Uros (Uroporphyrinogen III synthase) in Rattus norvegicus

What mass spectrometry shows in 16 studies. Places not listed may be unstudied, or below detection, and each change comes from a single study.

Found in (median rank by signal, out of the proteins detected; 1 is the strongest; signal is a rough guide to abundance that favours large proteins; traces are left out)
- kidney  rank 2700 of 7600 (2 studies, 1800 to 3700)
- heart  rank 2600 of 5500 (2 studies, 2100 to 3000)
- frontal cortex  rank 3200 of 6700 (1 study)
- spinal cord  rank 3300 of 7100 (1 study)
- PC12 cells  rank 2500 of 3900 (1 study)
- spermatids  rank 2700 of 4200 (1 study)
- left ventricle  rank 3100 of 5400 (1 study)
- spermatocytes  rank 2800 of 4300 (1 study)
- primitive heart tube  rank 3700 of 7100 (1 study)
- right atrium  rank 3400 of 5700 (1 study)
- neurointermediate lobe of pituitary  rank 4000 of 7400 (2 studies, 3800 to 4100)
- hippocampus  rank 3800 of 6800 (4 studies, 2500 to 5100)
- left atrium  rank 3500 of 5600 (1 study)
- right ventricle  rank 3500 of 5300 (1 study)

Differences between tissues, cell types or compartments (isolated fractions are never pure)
- cytoplasm vs total lysate — Rattus norvegicus INS-1E cells — 2.6× higher (n=3)